## PDXDC1 (Pyridoxal dependent decarboxylase domain containing 1), Sus scrofa

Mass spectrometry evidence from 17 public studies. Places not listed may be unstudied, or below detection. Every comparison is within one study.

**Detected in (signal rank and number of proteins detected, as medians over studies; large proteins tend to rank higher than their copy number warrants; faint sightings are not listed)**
• distal colon | no. 560 of 3200 (1 study)
• proximal colon | no. 670 of 3500 (1 study)
• pancreas | no. 910 of 6500 (2 studies, 860 to 970)
• IPEC-J2 cells (Sus scrofa with Salmonella enterica) | no. 520 of 2100 (1 study)
• IPEC-J2 cells | no. 570 of 2000 (1 study)
• endometrium | no. 960 of 5100 (1 study)
• cecum | no. 870 of 3500 (1 study)
• pancreatic ductal organoids | no. 1300 of 8300 (1 study)
• stomach pylorus | no. 850 of 3000 (1 study)
• pituitary gland | no. 1400 of 6400 (1 study)
• vocal fold | no. 760 of 1600 (1 study)
• stomach fundus | no. 980 of 2400 (1 study)
• duodenum | no. 1200 of 3500 (1 study)
• kidney | no. 1200 of 3300 (1 study)
• jejunum | no. 1300 of 3500 (1 study)
• liver | no. 1800 of 5600 (1 study)
• caudate nucleus | no. 2000 of 5100 (1 study)
• anterior pituitary cells | no. 2400 of 6400 (1 study)
• ileum | no. 1900 of 3300 (1 study)
• longissimus dorsi muscle | no. 2400 of 5100 (1 study)
• granulosa cells | no. 2100 of 3100 (1 study)
• cerebral cortex | no. 2600 of 4600 (1 study)
• lung lower lobe | no. 2200 of 3200 (1 study)
• lung | no. 2800 of 4600 (1 study)
• lung | no. 3400 of 6100 (1 study)